**ERCC2 – ERCC excision repair 2, TFIIH core complex helicase subunit, Chlorocebus sabaeus**

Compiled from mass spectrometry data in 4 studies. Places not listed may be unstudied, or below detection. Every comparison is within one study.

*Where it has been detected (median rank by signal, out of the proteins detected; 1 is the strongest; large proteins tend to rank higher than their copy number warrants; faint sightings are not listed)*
- COS-7 cells; rank 1800 of 7900 (1 study)
- Vero E6 cells; rank 2300 of 5100 (2 studies, 1100 to 3600)
- Vero E6 cells (Chlorocebus sabaeus with Severe acute respiratory syndrome coronavirus 2); rank 2800 of 4400 (3 studies, 1100 to 3700)